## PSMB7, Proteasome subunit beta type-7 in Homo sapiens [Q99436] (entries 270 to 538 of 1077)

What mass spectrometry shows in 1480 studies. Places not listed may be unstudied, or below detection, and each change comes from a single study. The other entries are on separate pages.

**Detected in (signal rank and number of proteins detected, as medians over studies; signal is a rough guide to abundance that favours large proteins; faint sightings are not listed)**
  ARPE-19 cells — no. 1000 of 6600 (2 studies, 590 to 1400)
  BeWo b30 cells — no. 790 of 4000 (1 study)
  dermal fibroblasts — no. 910 of 5300 (10 studies, middle half 800 to 1300)
  MDA-MB-231 cells — no. 820 of 4300 (38 studies, middle half 660 to 1300)
  GSC456 glioblastoma stem cells — no. 1000 of 7000 (1 study)
  HFF-1 cells (Homo sapiens with Monkeypox virus) — no. 690 of 3000 (1 study)
  A549 cells (Homo sapiens with Human adenovirus C serotype 5) — no. 940 of 5600 (1 study)
  MRC-5 cells (Homo sapiens with Simian adenovirus Y25 with Severe acute respiratory syndrome coronavirus 2) — no. 960 of 5900 (1 study)
  LUHMES cells — no. 860 of 4700 (2 studies, 780 to 950)
  RT-112 cells — no. 640 of 2600 (2 studies, 61 to 1200)
  OE19 cells — no. 720 of 3200 (1 study)
  NUGC cells — no. 600 of 2200 (1 study)
  Caco-2 cells — no. 880 of 4900 (6 studies, 540 to 1000)
  N/TERT keratinocytes — no. 870 of 4700 (1 study)
  pluripotent stem cells — no. 950 of 5600 (1 study)
  JeKo-1 cells — no. 940 of 5500 (1 study)
  Merkel cell carcinoma xenograft tumor (Homo sapiens with Mus musculus) — no. 1300 of 11000 (1 study)
  H1975 cells — no. 700 of 3000 (1 study)
  pancreatic neuroendocrine neoplasm — no. 1100 of 7000 (1 study)
  dermal lymphatic endothelial cells — no. 870 of 4600 (1 study)
  HFFF2 cells — no. 1000 of 6700 (1 study)
  BJ-5ta cells — no. 1000 of 6400 (1 study)
  U251 cells — no. 940 of 5400 (3 studies, 540 to 1600)
  stem cell-derived cerebral organoids — no. 960 of 5600 (1 study)
  SK-MEL-28 cells — no. 1100 of 7000 (2 studies, 1000 to 1100)
  U2OS cells — no. 910 of 5000 (19 studies, middle half 640 to 1200)
  NCI-H929 cells — no. 1200 of 8500 (1 study)
  MOLT-4 cells — no. 960 of 5600 (2 studies, 640 to 1300)
  NCI-H23 cells — no. 950 of 5400 (2 studies, 870 to 1000)
  triple-negative breast cancer cells — no. 620 of 2300 (1 study)
  HFFF-TERT fibroblasts (Homo sapiens with human cytomegalovirus) — no. 990 of 5800 (1 study)
  SK-OV-3 cells — no. 810 of 3900 (5 studies, 380 to 950)
  A1847 cells — no. 860 of 4400 (1 study)
  IMR-32 cells — no. 730 of 3200 (1 study)
  SW48 cells — no. 760 of 3400 (1 study)
  embryonic stem cells — no. 1100 of 7200 (5 studies, 710 to 1600)
  A375R cells — no. 980 of 5600 (1 study)
  hepatic stellate cells — no. 1000 of 6400 (1 study)
  Huh7 cells (Homo sapiens with MERS coronavirus) — no. 1100 of 6900 (1 study)
  keratinocytes — no. 830 of 4100 (6 studies, 360 to 1700)
  iPSC-derived retinal pigment epithelium — no. 1100 of 7600 (1 study)
  NCI-H1568 cells — no. 1100 of 7200 (1 study)
  NT2-D1 cells — no. 910 of 4800 (1 study)
  LS174T cells — no. 900 of 4700 (2 studies, 760 to 1000)
  A431/CCKBR cells — no. 780 of 3500 (1 study)
  kidney tubules — no. 920 of 5000 (1 study)
  H4 neuroglioma cells — no. 770 of 3500 (1 study)
  MDA-MB-468 cells — no. 980 of 5600 (5 studies, 970 to 3100)
  adipocytes — no. 800 of 3700 (2 studies, 680 to 930)
  OE33 cells — no. 890 of 4600 (2 studies, 320 to 1500)
  WPMY-1 cells — no. 730 of 3100 (1 study)
  hepatocyte spheroids — no. 750 of 3200 (3 studies, 660 to 1100)
  mural thrombus — no. 550 of 1700 (1 study)
  Caki-2 cells — no. 610 of 2100 (2 studies, 430 to 780)
  neural progenitor cells — no. 830 of 4000 (6 studies, 370 to 1200)
  skin dermal-epidermal junction — no. 400 of 920 (1 study)
  Hs68 cells — no. 450 of 1200 (1 study)
  SaOS-2 cells — no. 970 of 5400 (2 studies, 640 to 1300)
  type 1 skeletal muscle fibers — no. 580 of 1900 (1 study)
  MRC-5 cells — no. 790 of 3500 (3 studies, 640 to 1000)
  head and neck squamous cell carcinoma tumor — no. 1300 of 9200 (1 study)
  blood — no. 360 of 710 (3 studies, 330 to 460)
  SNU-387 cells — no. 1100 of 6300 (2 studies, 750 to 1400)
  LN-229 cells — no. 720 of 2900 (1 study)
  BT-474 cells — no. 1000 of 5800 (4 studies, 430 to 3100)
  SNU-C5 cells (Homo sapiens with Escherichia coli) — no. 1300 of 9100 (1 study)
  pancreatic cancer cells — no. 1100 of 6300 (3 studies, 1100 to 1600)
  drain fluid — no. 520 of 1500 (1 study)
  C-28/I2 cells — no. 840 of 3800 (1 study)
  pancreatic β-like cell spheroids — no. 660 of 2400 (1 study)
  293T cells (Homo sapiens with Severe acute respiratory syndrome coronavirus 2) — no. 1200 of 7600 (1 study)
  SNU-475 cells — no. 440 of 1000 (1 study)
  OVCAR-8 cells — no. 1100 of 6000 (3 studies, 340 to 2000)
  Ishikawa cells — no. 1000 of 5400 (2 studies, 530 to 1500)
  SCaBER cells — no. 1000 of 5400 (1 study)
  pheochromocytoma cells — no. 820 of 3600 (1 study)
  gastric tumor stroma — no. 540 of 1500 (1 study)
  A549 cells (Homo sapiens with Severe acute respiratory syndrome coronavirus 2) — no. 870 of 4100 (4 studies, 550 to 1000)
  patient-derived glioblastoma cells — no. 880 of 4100 (1 study)
  Capan-2 cells — no. 680 of 2400 (3 studies, 600 to 1100)
  fibroblasts (Homo sapiens with Murine respirovirus) — no. 1200 of 7300 (1 study)
  AC16 cells (Homo sapiens with Severe acute respiratory syndrome coronavirus 2) — no. 910 of 4400 (1 study)
  Expi293F cells — no. 810 of 3400 (1 study)
  SK-MEL-239 cells — no. 950 of 4700 (1 study)
  iPSC-derived cardiac cells — no. 1100 of 6800 (1 study)
  ACH-3P cells — no. 710 of 2600 (1 study)
  H1688 cells — no. 650 of 2200 (1 study)
  Huh7 cells (Homo sapiens with Severe acute respiratory syndrome coronavirus 2) — no. 1100 of 5900 (2 studies, 780 to 1400)
  articular chondrocytes — no. 1200 of 7200 (1 study)
  SK-BR-3 cells — no. 1000 of 5600 (3 studies, 820 to 3000)
  SNU-C5 cells — no. 1200 of 8000 (1 study)
  hTERT-BJ-5ta fibroblasts — no. 670 of 2300 (1 study)
  colon goblet cells — no. 1100 of 6800 (1 study)
  QBI-293 cells — no. 1200 of 7000 (1 study)
  Hep3B2.1-7 cells — no. 1100 of 6600 (1 study)
  iPSC-derived cardiomyocytes — no. 950 of 4600 (8 studies, middle half 800 to 1000)
  myocardium — no. 750 of 2800 (1 study)
  Calu-3 cells — no. 1200 of 7400 (2 studies, 960 to 1500)
  testicular peritubular cells — no. 710 of 2600 (2 studies, 520 to 910)
  T47D cells — no. 920 of 4300 (8 studies, middle half 560 to 1300)
  meningioma — no. 660 of 2100 (1 study)
  gastric cancer cell lines — no. 1200 of 7500 (1 study)
  HL-60 cells — no. 960 of 4600 (6 studies, 340 to 1300)
  MKL-1 cells (Homo sapiens with Merkel cell polyomavirus) — no. 890 of 3900 (1 study)
  CD4+ CAR-T cells — no. 1000 of 5100 (1 study)
  Caki-1 cells — no. 680 of 2300 (2 studies, 540 to 830)
  vertebra — no. 1100 of 5700 (1 study)
  BT12 cells — no. 690 of 2400 (1 study)
  leukemic stem/progenitor cells — no. 1300 of 7800 (1 study)
  NCI-H838 cells — no. 800 of 3100 (1 study)
  testis — no. 890 of 3900 (2 studies, 610 to 1200)
  trophoblast stem cells — no. 1000 of 5200 (2 studies, 430 to 1600)
  bronchial epithelial cells — no. 870 of 3700 (3 studies, 680 to 900)
  pancreatic islets — no. 980 of 4700 (3 studies, 820 to 1000)
  THP-1 macrophages — no. 990 of 4800 (9 studies, middle half 860 to 1100)
  NB4 cells — no. 1000 of 4900 (2 studies, 860 to 1200)
  MDA-MB-436 cells — no. 580 of 1600 (1 study)
  intervertebral disc — no. 540 of 1400 (1 study)
  AsPC-1 cells — no. 910 of 4000 (3 studies, 750 to 1100)
  neutrophils — no. 800 of 3100 (4 studies, 650 to 1100)
  LGG275 astrocytoma cells — no. 1100 of 5300 (1 study)
  BT-549 cells — no. 1100 of 5900 (4 studies, 730 to 2100)
  AC16 cells — no. 1200 of 6500 (2 studies, 740 to 1600)
  seminal plasma — no. 400 of 780 (1 study)
  tumor pericytes — no. 1100 of 5600 (1 study)
  cardiac fibroblasts — no. 820 of 3200 (2 studies, 700 to 950)
  WaGa cells (Homo sapiens with Merkel cell polyomavirus) — no. 940 of 4200 (1 study)
  NCI-H292 cells — no. 1100 of 6000 (1 study)
  carotid atherosclerotic plaque — no. 800 of 3000 (2 studies, 760 to 850)
  HPAF-II cells — no. 760 of 2700 (3 studies, 680 to 830)
  SUIT-2 cells — no. 700 of 2300 (2 studies, 530 to 870)
  cancer-associated fibroblasts — no. 1200 of 6700 (2 studies, 840 to 1500)
  myoblasts — no. 850 of 3400 (1 study)
  SCC13 cells — no. 970 of 4400 (1 study)
  RPE1 cells — no. 820 of 3000 (5 studies, 180 to 970)
  hepatocytes — no. 880 of 3500 (7 studies, 610 to 1400)
  nasal epithelium ALI culture (Homo sapiens with Severe acute respiratory syndrome coronavirus 2) — no. 970 of 4300 (1 study)
  left ventricle myocardium — no. 770 of 2700 (1 study)
  colon submucosa/wall — no. 820 of 3000 (1 study)
  iPSC-derived macrophages — no. 1000 of 4500 (4 studies, 800 to 1100)
  MM.1S cells — no. 1100 of 5600 (8 studies, middle half 750 to 1500)
  fibroblasts — no. 1100 of 5700 (6 studies, 720 to 2300)
  glomerulus — no. 810 of 2900 (2 studies, 560 to 1100)
  iPSC-derived neurons — no. 1200 of 6800 (6 studies, 480 to 3400)
  rectal cancer — no. 950 of 4000 (1 study)
  skin-derived mast cells — no. 960 of 4100 (1 study)
  bone marrow stromal cells — no. 800 of 2800 (2 studies, 480 to 1100)
  H1299 cells — no. 1300 of 7300 (3 studies, 1100 to 1400)
  myoblasts (Homo sapiens with Zika virus) — no. 860 of 3300 (1 study)
  epidermis of skin equivalent — no. 910 of 3700 (1 study)
  adipose-derived stem cells — no. 840 of 3100 (1 study)
  right atrium — no. 1100 of 5200 (2 studies, 1000 to 1200)
  H460 cells — no. 1000 of 4800 (2 studies, 510 to 1600)
  low-grade serous ovarian cancer cells — no. 880 of 3400 (1 study)
  BJ fibroblasts — no. 760 of 2500 (1 study)
  brown adipocytes — no. 840 of 3100 (1 study)
  THP-1 cells — no. 1000 of 4400 (17 studies, middle half 490 to 1300)
  lymph node perfusate — no. 580 of 1500 (1 study)
  medulloblastoma tumor — no. 1400 of 8300 (1 study)
  LN-18 cells — no. 720 of 2300 (1 study)
  SD-1 cells — no. 1200 of 5700 (1 study)
  DKFZ-BT66 cells — no. 1200 of 5700 (1 study)
  skin fibroblasts — no. 1000 of 4300 (8 studies, middle half 920 to 1300)
  lung — no. 1000 of 4700 (7 studies, 890 to 1500)
  HK-2 cells — no. 1000 of 4600 (2 studies, 1000 to 1100)
  cervical squamous cell carcinoma cells — no. 1200 of 6300 (1 study)
  induced hepatocytes — no. 1200 of 5900 (1 study)
  retina — no. 980 of 4100 (2 studies, 900 to 1100)
  H292 cells — no. 630 of 1700 (1 study)
  CHLA-266 cells — no. 810 of 2700 (1 study)
  MKN cells — no. 730 of 2200 (1 study)
  ACHN cells — no. 900 of 3400 (1 study)
  C1R cells — no. 730 of 2200 (1 study)
  liver metastasis — no. 1300 of 7000 (1 study)
  NB1 cells — no. 1400 of 8300 (2 studies, 780 to 2100)
  medulloblastoma — no. 1400 of 7700 (2 studies)
  SK-N-BE(2)-C cells — no. 1100 of 4700 (1 study)
  colon organoids — no. 900 of 3300 (3 studies, 590 to 1500)
  nasal epithelium ALI culture — no. 1000 of 4300 (1 study)
  RKO cells — no. 1100 of 5200 (9 studies, middle half 670 to 1300)
  monocyte-derived macrophages — no. 1100 of 5000 (8 studies, middle half 1000 to 1200)
  GAMG cells — no. 1300 of 7000 (2 studies, 870 to 1700)
  tumor — no. 1200 of 6200 (1 study)
  SK-HEP-1 cells — no. 940 of 3600 (1 study)
  LM3 cells — no. 1100 of 5300 (1 study)
  RS4;11 cells — no. 1200 of 5800 (1 study)
  A673 cells — no. 1200 of 5900 (2 studies, 1100 to 1300)
  bile — no. 710 of 2000 (2 studies, 680 to 740)
  amnion — no. 720 of 2100 (1 study)
  pancreas — no. 940 of 3600 (6 studies, 890 to 1700)
  bone marrow plasma cells — no. 1100 of 4900 (2 studies, 580 to 1600)
  THP-1 macrophages (Homo sapiens with Vaccinia virus) — no. 1300 of 7200 (1 study)
  MUTZ-3 cells — no. 1000 of 4200 (1 study)
  brainstem organoids — no. 870 of 3000 (1 study)
  subcutaneous adipose tissue — no. 890 of 3100 (4 studies, 550 to 2200)
  U-87 MG cells — no. 1400 of 7400 (3 studies, 980 to 1500)
  cancer cell lines — no. 1300 of 6900 (2 studies, 1300 to 1400)
  prostate cancer cells — no. 1100 of 4500 (4 studies, 910 to 1500)
  ovarian tumor — no. 1400 of 7300 (3 studies, 1100 to 1400)
  interventricular septum — no. 1200 of 5400 (1 study)
  LM2 cells — no. 1400 of 7400 (1 study)
  UPMD2 cells — no. 910 of 3200 (1 study)
  cardiac organoids — no. 1200 of 5200 (2 studies, 1100 to 1200)
  PeTa cells — no. 980 of 3700 (1 study)
  podocytes — no. 840 of 2700 (2 studies, 550 to 1100)
  WI-38 cells — no. 820 of 2500 (1 study)
  foreskin fibroblasts — no. 890 of 3000 (3 studies, 640 to 1400)
  coronary artery endothelial cells — no. 1000 of 3900 (4 studies, 410 to 2100)
  iPS cells — no. 950 of 3400 (5 studies, 560 to 1200)
  CD34+ bone marrow cells — no. 1000 of 4100 (1 study)
  skin mast cells — no. 880 of 2900 (1 study)
  monocyte-derived mature dendritic cells (Homo sapiens with Human alphaherpesvirus 1) — no. 1000 of 3900 (1 study)
  pancreatic stroma — no. 740 of 2000 (1 study)
  JJN-3 cells — no. 1500 of 8400 (1 study)
  HCT-15 cells — no. 1300 of 5900 (2 studies, 560 to 2000)
  adipose tissue mast cells — no. 900 of 3000 (1 study)
  HPAC cells — no. 810 of 2400 (3 studies, 710 to 2000)
  heart left ventricle — no. 1100 of 4300 (4 studies, 780 to 1400)
  SF188 cells — no. 870 of 2800 (1 study)
  3D bone model — no. 960 of 3300 (1 study)
  Hs 766T cells — no. 810 of 2400 (2 studies, 690 to 930)
  myotubes — no. 980 of 3500 (2 studies, 600 to 1400)
  tumor-associated macrophages — no. 1100 of 4700 (2 studies, 960 to 1300)
  N/TERT-1 keratinocytes — no. 1400 of 6900 (1 study)
  A549 cells (Homo sapiens with Simian adenovirus Y25 with Severe acute respiratory syndrome coronavirus 2) — no. 1300 of 6400 (1 study)
  naive pluripotent stem cells — no. 1100 of 4300 (1 study)
  mature monocyte-derived dendritic cells (Homo sapiens with human herpesvirus 2) — no. 1000 of 3800 (1 study)
  placental villi (Homo sapiens with Zika virus) — no. 950 of 3200 (1 study)
  hepatic progenitor cells — no. 980 of 3400 (1 study)
  soleus muscle — no. 1200 of 4700 (2 studies, 980 to 1300)
  ME-1 cells — no. 1300 of 5800 (1 study)
  HPDE cells — no. 850 of 2500 (1 study)
  breast — no. 1300 of 5900 (3 studies, 1200 to 1800)
  infected red blood cells (Plasmodium falciparum with Homo sapiens) — no. 740 of 1900 (1 study)
  glioblastoma cells — no. 1200 of 5000 (6 studies, 750 to 2100)
  hippocampal graft (Homo sapiens with Mus musculus) — no. 1500 of 7600 (1 study)
  frontal lobe — no. 920 of 3000 (1 study)
  tumor interstitial fluid — no. 810 of 2200 (1 study)
  RD cells (Homo sapiens with Enterovirus A71) — no. 870 of 2600 (1 study)
  heart — no. 1000 of 3500 (4 studies, 980 to 2300)
  esophagus — no. 1000 of 3400 (5 studies, 500 to 1400)
  bone marrow reticulocytes — no. 710 of 1700 (1 study)
  MD55A3 cells — no. 1500 of 7700 (1 study)
  THP-1 cells (Homo sapiens with Semliki Forest virus) — no. 1200 of 4900 (1 study)
  293T cells — no. 1300 of 5400 (2 studies, 1200 to 1400)
  bone marrow mesenchymal stem cells — no. 1100 of 4000 (3 studies, 590 to 1600)
  aortic valve — no. 1100 of 3800 (1 study)
  brain microvascular endothelial cells — no. 1200 of 4900 (5 studies, 410 to 1400)
  mobilized peripheral blood CD34+ cells — no. 1600 of 8300 (1 study)
  SK-N-SH cells (Homo sapiens with West Nile virus) — no. 980 of 3200 (1 study)
  jejunal enteroids — no. 1400 of 6700 (1 study)
  mature monocyte-derived dendritic cells — no. 1100 of 3800 (1 study)
  acute myeloid leukemia cells — no. 1100 of 4300 (1 study)
  C3A cells — no. 1000 of 3400 (1 study)
  OCI cells — no. 930 of 2900 (1 study)
  HSB-2 cells — no. 1000 of 3300 (1 study)
  dorsolateral prefrontal cortex — no. 930 of 2800 (1 study)
  alveolar type 2 epithelial cells — no. 890 of 2600 (1 study)
  iPSC-derived microglia — no. 1200 of 4800 (4 studies, 880 to 1500)
  iPSC-derived cortical neurons — no. 1300 of 5500 (2 studies, 930 to 1600)
  SK-N-SH cells (Homo sapiens with Japanese encephalitis virus) — no. 990 of 3200 (1 study)
  amniotic fluid cells — no. 910 of 2700 (1 study)
  HMy2.C1R cells — no. 1500 of 7700 (1 study)
  A549-hACE2 cells — no. 1400 of 6700 (1 study)
  infrarenal aorta — no. 850 of 2300 (1 study)
  embryoid bodies — no. 1500 of 7200 (1 study)
  dentate gyrus — no. 1200 of 4900 (1 study)
  lung microvascular endothelial cells — no. 1200 of 4600 (1 study)
  HGEK-16 gingival keratinocytes (Homo sapiens with Aggregatibacter aphrophilus) — no. 1000 of 3300 (1 study)